PA2402 (Probable non-ribosomal peptide synthetase) in Pseudomonas aeruginosa

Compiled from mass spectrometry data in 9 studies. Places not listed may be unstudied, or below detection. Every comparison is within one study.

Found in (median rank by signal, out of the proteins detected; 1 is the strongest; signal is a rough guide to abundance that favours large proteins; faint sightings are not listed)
intracellular in epithelial cells (Pseudomonas aeruginosa with Homo sapiens): #1000 of 4200 (1 study)
cultured cells: #840 of 2800 (9 studies, middle half 360 to 1500)
cultured cells (Pseudomonas aeruginosa with Pseudomonas phage phiKZ): #1600 of 3300 (1 study)